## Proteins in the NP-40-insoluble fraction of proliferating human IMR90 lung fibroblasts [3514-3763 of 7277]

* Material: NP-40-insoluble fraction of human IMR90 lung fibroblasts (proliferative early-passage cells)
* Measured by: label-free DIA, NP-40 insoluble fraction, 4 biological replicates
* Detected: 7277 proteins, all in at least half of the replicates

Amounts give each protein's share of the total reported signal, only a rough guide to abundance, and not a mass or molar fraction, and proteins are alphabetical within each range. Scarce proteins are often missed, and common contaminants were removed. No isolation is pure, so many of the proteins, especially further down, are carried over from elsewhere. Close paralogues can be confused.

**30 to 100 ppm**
gene name	protein	known location
ABCC4	ATP-binding cassette sub-family C member 4	basolateral cell membrane and apical cell membrane
ACAD11	Acyl-CoA dehydrogenase family member 11	peroxisome and mitochondrion
ACOX1	Peroxisomal acyl-coenzyme A oxidase 1	peroxisome
AFDN	Afadin	
AGO2	Protein argonaute-2	cytoplasm and p-body
AGPAT5	1-acyl-sn-glycerol-3-phosphate acyltransferase epsilon	endoplasmic reticulum and nucleus
AKAP11	A-kinase anchor protein 11	cytoplasm and cytoskeleton
ALG6	Dolichyl pyrophosphate Man9GlcNAc2 alpha-1,3-glucosyltransferase	endoplasmic reticulum
ANKRD13A	Ankyrin repeat domain-containing protein 13A	cell membrane and late endosome
AP3M2	AP-3 complex subunit mu-2	Golgi and cytoplasmic vesicle membrane
APEX1	DNA repair nuclease/redox regulator APEX1	nucleus and nucleolus
ARAP3	Arf-GAP with Rho-GAP domain, ANK repeat and PH domain-containing protein 3	cytoplasm and cytoskeleton
ARHGAP10	Rho GTPase-activating protein 10	cytoplasm and perinuclear region
ARHGAP35	Rho GTPase-activating protein 35	cytoplasm and cytoskeleton
ARMC1	Armadillo repeat-containing protein 1	cytoplasm and mitochondrion
ATE1	Arginyl-tRNA--protein transferase 1	nucleus and cytoplasm
ATL1	Atlastin-1	endoplasmic reticulum and Golgi
ATL2	Atlastin-2	endoplasmic reticulum
AVEN	Cell death regulator Aven	endomembrane system
BAX	Apoptosis regulator BAX	mitochondrion and cytoplasm
BIN3	Bridging integrator 3	cytoplasm and cytoskeleton
BLVRB	Flavin reductase (NADPH)	cytoplasm
CACUL1	CDK2-associated and cullin domain-containing protein 1	
CASP7	Caspase-7	cytoplasm and cytosol
CC2D1A	Coiled-coil and C2 domain-containing protein 1A	cytoplasm and nucleus
CCDC137	Coiled-coil domain-containing protein 137	chromosome
CDC42BPA	Serine/threonine-protein kinase MRCK alpha	cytoplasm and cell projection
CDKAL1	Threonylcarbamoyladenosine tRNA methylthiotransferase	endoplasmic reticulum
CENPI	Centromere protein I	nucleus and chromosome
CERS5	Ceramide synthase 5	endoplasmic reticulum
CHD2	Chromodomain-helicase-DNA-binding protein 2	nucleus
CHMP4B	Charged multivesicular body protein 4b	cytoplasm and cytosol
CHMP7	Charged multivesicular body protein 7	cytoplasm and nucleus
CLK2	Dual specificity protein kinase CLK2	nucleus
CLMP	CXADR-like membrane protein	cell junction and tight junction
COPS7B	COP9 signalosome complex subunit 7b	cytoplasm and nucleus
CPT2	Carnitine O-palmitoyltransferase 2, mitochondrial	mitochondrion
CXorf38	Uncharacterized protein CXorf38	
CYBRD1	Plasma membrane ascorbate-dependent reductase CYBRD1	cell membrane and apical cell membrane
DAGLB	Diacylglycerol lipase-beta	cell membrane
DDX10	Probable ATP-dependent RNA helicase DDX10	cytoplasm and nucleus
DDX31	ATP-dependent DNA helicase DDX31	nucleus and nucleolus
DENND4B	DENN domain-containing protein 4B	Golgi
DNAJB14	DnaJ homolog subfamily B member 14	endoplasmic reticulum and nucleus
DNAJC30	DnaJ homolog subfamily C member 30, mitochondrial	mitochondrion
DSEL	Dermatan-sulfate epimerase-like protein	membrane
DTWD2	tRNA-uridine aminocarboxypropyltransferase 2	cytoplasm and nucleus
EGLN1	Egl nine homolog 1	cytoplasm and nucleus
EIF2D	Eukaryotic translation initiation factor 2D	cytoplasm
EIF4E2	Eukaryotic translation initiation factor 4E type 2	cytoplasm and p-body
EIF5B	Eukaryotic translation initiation factor 5B	cytoplasm
EIPR1	EARP and GARP complex-interacting protein 1	Golgi
EMC8	ER membrane protein complex subunit 8	endoplasmic reticulum
EPHA4	Ephrin type-A receptor 4	cell membrane and cell projection
EPM2AIP1	EPM2A-interacting protein 1	endoplasmic reticulum
EPS8L2	Epidermal growth factor receptor kinase substrate 8-like protein 2	cytoplasm and cell projection
ERCC1	DNA excision repair protein ERCC-1	nucleus and cytoplasm
ERCC4	DNA repair endonuclease XPF	nucleus and chromosome
ETS1	Protein C-ets-1	nucleus and cytoplasm
EXOC6	Exocyst complex component 6	cytoplasm and perinuclear region
FAM162B	Protein FAM162B	membrane
FBLN2	Fibulin-2	secreted and extracellular space
FBXL12	F-box/LRR-repeat protein 12	
FBXL20	F-box/LRR-repeat protein 20	
FIS1	Mitochondrial fission 1 protein	mitochondrion and peroxisome
FKBP3	Peptidyl-prolyl cis-trans isomerase FKBP3	nucleus
FNIP1	Folliculin-interacting protein 1	lysosome and cytoplasm
GADD45GIP1	Large ribosomal subunit protein mL64	mitochondrion and nucleus
GEN1	Flap endonuclease GEN homolog 1	nucleus
GGCT	Gamma-glutamylcyclotransferase	
GHDC	GH3 domain-containing protein	endoplasmic reticulum and nucleus
GJC1	Gap junction gamma-1 protein	cell membrane and cell junction
GLT8D1	Glycosyltransferase 8 domain-containing protein 1	membrane
GOLGB1	Golgin subfamily B member 1	Golgi
GRN	Progranulin	secreted and lysosome
GTF3C2	General transcription factor 3C polypeptide 2	nucleus
GTPBP8	GTP-binding protein 8	
GUSB	Beta-glucuronidase	lysosome
HACD2	Very-long-chain (3R)-3-hydroxyacyl-CoA dehydratase 2	endoplasmic reticulum
HARS2	Histidine--tRNA ligase, mitochondrial	mitochondrion
HMGB2	High mobility group protein B2	nucleus and chromosome
ICMT	Protein-S-isoprenylcysteine O-methyltransferase	endoplasmic reticulum
IDE	Insulin-degrading enzyme	cytoplasm and cytosol
INTS13	Integrator complex subunit 13	nucleus and cytoplasm
IPP	Actin-binding protein IPP	cytoplasm and cytoskeleton
IRAK4	Interleukin-1 receptor-associated kinase 4	cytoplasm
ITPR3	Inositol 1,4,5-trisphosphate-gated calcium channel ITPR3	endoplasmic reticulum and cytoplasmic vesicle
KIF7	Kinesin-like protein KIF7	cell projection and cilium
KRI1	Protein KRI1 homolog	
L2HGDH	L-2-hydroxyglutarate dehydrogenase, mitochondrial	mitochondrion
LIFR	Leukemia inhibitory factor receptor	cell membrane and secreted
LIMK1	LIM domain kinase 1	cytoplasm and nucleus
LIX1L	LIX1-like protein	
LMAN2L	VIP36-like protein	endoplasmic reticulum and Golgi
LNPEP	Leucyl-cystinyl aminopeptidase	cell membrane and secreted
LRPAP1	Alpha-2-macroglobulin receptor-associated protein	rough endoplasmic reticulum lumen and endoplasmic reticulum
MAP1LC3A	Microtubule-associated protein 1 light chain 3 alpha	cytoplasmic vesicle and autophagosome membrane
MBD1	Methyl-CpG-binding domain protein 1	nucleus and chromosome
MCL1	Induced myeloid leukemia cell differentiation protein Mcl-1	membrane and cytoplasm
ME2	NAD-dependent malic enzyme, mitochondrial	mitochondrion
MED14	Mediator of RNA polymerase II transcription subunit 14	nucleus
MED30	Mediator of RNA polymerase II transcription subunit 30	nucleus
METAP2	Methionine aminopeptidase 2	cytoplasm
METTL16	RNA N(6)-adenosine-methyltransferase METTL16	nucleus and cytoplasm
MFAP3	Microfibril-associated glycoprotein 3	cell membrane
MFSD10	Major facilitator superfamily domain-containing protein 10	nucleus and cell membrane
MIB1	E3 ubiquitin-protein ligase MIB1	cytoplasm and cytoskeleton
MRPL55	Large ribosomal subunit protein mL55	mitochondrion
MSH3	DNA mismatch repair protein Msh3	
MT-ND2	NADH-ubiquinone oxidoreductase chain 2	mitochondrion
MTARC2	Mitochondrial amidoxime reducing component 2	mitochondrion and peroxisome
MTIF2	Translation initiation factor IF-2, mitochondrial	mitochondrion
MTMR10	Myotubularin-related protein 10	
MYL10	Myosin regulatory light chain 10	
NALCN	Sodium leak channel NALCN	cell membrane
NCBP3	Nuclear cap-binding protein subunit 3	nucleus and cytoplasm
NCKIPSD	NCK-interacting protein with SH3 domain	nucleus
NDOR1	NADPH-dependent diflavin oxidoreductase 1	cytoplasm and perinuclear region
NDRG1	Protein NDRG1	cytoplasm and cytosol
NDUFB7	NADH dehydrogenase [ubiquinone] 1 beta subcomplex subunit 7	mitochondrion
NF1	Neurofibromin	nucleus and nucleolus
NGLY1	Peptide-N(4)-(N-acetyl-beta-glucosaminyl)asparagine amidase	cytoplasm
NPC1	NPC intracellular cholesterol transporter 1	late endosome membrane and lysosome
NTN4	Netrin-4	secreted and extracellular space
NUDC	Nuclear migration protein nudC	cytoplasm and cytoskeleton
NUFIP2	FMR1-interacting protein NUFIP2	nucleus and cytoplasm
NVL	Nuclear valosin-containing protein-like	nucleus and nucleoplasm
OGN	Mimecan	secreted and extracellular space
OPTN	Optineurin	cytoplasm and perinuclear region
OSBPL5	Oxysterol-binding protein-related protein 5	endoplasmic reticulum
OSGEP	tRNA N6-adenosine threonylcarbamoyltransferase	cytoplasm and nucleus
OTUD6B	Deubiquitinase OTUD6B	
P3H2	Prolyl 3-hydroxylase 2	endoplasmic reticulum and sarcoplasmic reticulum
PAAF1	Proteasomal ATPase-associated factor 1	
PAK4	Serine/threonine-protein kinase PAK 4	cytoplasm
PARP9	Protein mono-ADP-ribosyltransferase PARP9	cytoplasm and cytosol
PBK	Lymphokine-activated killer T-cell-originated protein kinase	
PBRM1	Protein polybromo-1	nucleus
PCDH18	Protocadherin-18	cell membrane
PCMTD1	Protein-L-isoaspartate O-methyltransferase domain-containing protein 1	cytoplasm and membrane
PDCD4	Programmed cell death protein 4	nucleus and cytoplasm
PEG10	Retrotransposon-derived protein PEG10	extracellular vesicle membrane and cytoplasm
PFN3	Profilin-3	cytoplasm and cytoskeleton
PHLDB2	Pleckstrin homology-like domain family B member 2	cytoplasm and cell cortex
PI4KA	Phosphatidylinositol 4-kinase alpha	cytoplasm and cell membrane
PIEZO1	Piezo-type mechanosensitive ion channel component 1	endoplasmic reticulum and cell membrane
PIGW	Glucosaminyl-phosphatidylinositol-acyltransferase PIGW	endoplasmic reticulum
PLSCR3	Phospholipid scramblase 3	mitochondrion and nucleus
PLXNA3	Plexin-A3	cell membrane
POFUT1	GDP-fucose protein O-fucosyltransferase 1	endoplasmic reticulum
POGZ	Pogo transposable element with ZNF domain	nucleus and chromosome
PPM1G	Protein phosphatase 1G	cytoplasm and membrane
PPP2R5A	Serine/threonine-protein phosphatase 2A 56 kDa regulatory subunit alpha isoform	cytoplasm and nucleus
PPP3CB	Serine/threonine-protein phosphatase 2B catalytic subunit beta isoform	cytoplasm
PRKCD	Protein kinase C delta type	cytoplasm and perinuclear region
PRMT7	Protein arginine N-methyltransferase 7	cytoplasm and cytosol
PRPF39	Pre-mRNA-processing factor 39	nucleus
PRSS12	Neurotrypsin	secreted
PSMF1	Proteasome inhibitor PI31 subunit	cytoplasm and endoplasmic reticulum
PTPA	Serine/threonine-protein phosphatase 2A activator	cytoplasm and nucleus
PTPRA	Receptor-type tyrosine-protein phosphatase alpha	cell membrane and cell junction
PUS1	Pseudouridylate synthase 1 homolog	mitochondrion and nucleus
PXMP2	Peroxisomal membrane protein 2	peroxisome
QRSL1	Glutamyl-tRNA(Gln) amidotransferase subunit A, mitochondrial	mitochondrion
QSOX1	Sulfhydryl oxidase 1	Golgi and secreted
RAB23	Ras-related protein Rab-23	cell membrane and cytoplasm
RAB27A	Ras-related protein Rab-27A	membrane and melanosome
RAB30	Ras-related protein Rab-30	membrane and Golgi
RAB31	Ras-related protein Rab-31	Golgi and early endosome
RABAC1	Prenylated Rab acceptor protein 1	cell membrane and cytoplasm
RABGGTB	Geranylgeranyl transferase type-2 subunit beta	
RANBP9	Ran-binding protein 9	cytoplasm and nucleus
RAP2A	Ras-related protein Rap-2a	midbody and cell projection
RBM45	RNA-binding protein 45	cytoplasm and nucleus
RCN3	Reticulocalbin-3	endoplasmic reticulum
RIF1	Telomere-associated protein RIF1	nucleus and chromosome
RIOX1	Ribosomal oxygenase 1	nucleus and nucleolus
RIT1	GTP-binding protein Rit1	cell membrane
RNF14	E3 ubiquitin-protein ligase RNF14	cytoplasm and nucleus
RNF20	E3 ubiquitin-protein ligase BRE1A	nucleus
RRM2	Ribonucleoside-diphosphate reductase subunit M2	cytoplasm and nucleus
RWDD4	RWD domain containing 4	
SEMA3A	Semaphorin-3A	secreted
SEPHS1	Selenide, water dikinase 1	cell membrane and nucleus
SHCBP1	SHC SH2 domain-binding protein 1	midbody and cytoplasm
SIN3A	Paired amphipathic helix protein Sin3a	nucleus and nucleolus
SLC12A2	Solute carrier family 12 member 2	basolateral cell membrane
SLC17A5	Sialin	basolateral cell membrane and cytoplasmic vesicle
SLC25A32	Solute carrier family 25 member 32	mitochondrion
SMARCD1	SWI/SNF-related matrix-associated actin-dependent regulator of chromatin subfamily D member 1	nucleus
SNAP23	Synaptosomal-associated protein 23	cell membrane and synapse
SNIP1	Smad nuclear-interacting protein 1	nucleus
SOS1	Son of sevenless homolog 1	
SPECC1L	Cytospin-A	
SRPK2	SRSF protein kinase 2	cytoplasm and nucleus
SRR	Serine racemase	
STAMBP	STAM-binding protein	nucleus and membrane
STARD13	StAR-related lipid transfer protein 13	cytoplasm and membrane
STK10	Serine/threonine-protein kinase 10	cell membrane
STK17A	Serine/threonine-protein kinase 17A	nucleus
STK38	Serine/threonine-protein kinase 38	nucleus and cytoplasm
STOML1	Stomatin-like protein 1	membrane and late endosome membrane
STX18	Syntaxin-18	endoplasmic reticulum and Golgi
SYNM	Synemin	cytoplasm and cytoskeleton
TBC1D20	TBC1 domain family member 20	membrane
TFIP11	Tuftelin-interacting protein 11	cytoplasm and nucleus
TGFBR1	TGF-beta receptor type-1	cell membrane and cell junction
THSD4	Thrombospondin type-1 domain-containing protein 4	secreted and extracellular space
TK2	Thymidine kinase 2, mitochondrial	mitochondrion
TLE1	Transducin-like enhancer protein 1	nucleus
TMEM115	Transmembrane protein 115	Golgi
TMEM165	Putative divalent cation/proton antiporter TMEM165	Golgi
TMEM39B	Transmembrane protein 39B	endoplasmic reticulum
TMEM41B	Transmembrane protein 41B	endoplasmic reticulum and endomembrane system
TMEM87A	Transmembrane protein 87A	cell membrane and Golgi
TMX4	Thioredoxin-related transmembrane protein 4	nucleus and endoplasmic reticulum
TNFAIP3	Tumor necrosis factor alpha-induced protein 3	cytoplasm and nucleus
TONSL	Tonsoku-like protein	nucleus and chromosome
TPD52L2	Tumor protein D54	
TRABD	TraB domain-containing protein	
TRAPPC4	Trafficking protein particle complex subunit 4	postsynaptic cell membrane and Golgi
TRIM21	E3 ubiquitin-protein ligase TRIM21	cytoplasm and cytoplasmic vesicle
TRIM24	Transcription intermediary factor 1-alpha	nucleus and cytoplasm
TRIM26	Tripartite motif-containing protein 26	cytoplasm and nucleus
TRMT1L	tRNA (guanine(27)-N(2))-dimethyltransferase	nucleus and nucleolus
TRPM4	Transient receptor potential cation channel subfamily M member 4	cell membrane and endoplasmic reticulum
TSKU	Tsukushi	secreted
TSN	Translin	
TSPAN4	Tetraspanin-4	cell membrane
TSR3	18S rRNA aminocarboxypropyltransferase	cytoplasm
TTF2	Transcription termination factor 2	cytoplasm and nucleus
TWF1	Twinfilin-1	cytoplasm and cytoskeleton
UBA6	Ubiquitin-like modifier-activating enzyme 6	
UCHL5	Ubiquitin carboxyl-terminal hydrolase isozyme L5	cytoplasm and nucleus
UGP2	UTP--glucose-1-phosphate uridylyltransferase	cytoplasm
USP15	Ubiquitin carboxyl-terminal hydrolase 15	cytoplasm and nucleus
USP39	Ubiquitin carboxyl-terminal hydrolase 39	nucleus
WASHC4	WASH complex subunit 4	early endosome
WDR33	pre-mRNA 3' end processing protein WDR33	nucleus
WDR55	WD repeat-containing protein 55	nucleus and nucleolus
WDR76	WD repeat-containing protein 76	
WIZ	Protein Wiz	
WLS	Protein wntless homolog	Golgi and cytoplasmic vesicle membrane
XRCC1	DNA repair protein XRCC1	nucleus and chromosome
XRN1	5'-3' exoribonuclease 1	cytoplasm
ZDHHC13	Palmitoyltransferase ZDHHC13	Golgi and cytoplasmic vesicle membrane
ZGPAT	Zinc finger CCCH-type with G patch domain-containing protein	nucleus
ZNF444	Zinc finger protein 444	nucleus
ZNF622	Cytoplasmic 60S subunit biogenesis factor ZNF622	cytoplasm and nucleus
ZYG11B	Protein zyg-11 homolog B	cytoplasm